## Chlorocebus sabaeus Fip1 domain-containing protein (A0A0D9QY57)

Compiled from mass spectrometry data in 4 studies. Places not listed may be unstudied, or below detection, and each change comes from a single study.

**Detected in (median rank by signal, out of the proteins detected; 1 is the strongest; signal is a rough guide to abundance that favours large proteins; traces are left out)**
- COS-7 cells; no. 1900 of 7900 (1 study)
- Vero E6 cells (Chlorocebus sabaeus with Severe acute respiratory syndrome coronavirus 2); no. 1500 of 4400 (3 studies, 1500 to 3800)
- Vero E6 cells; no. 4100 of 6100 (1 study)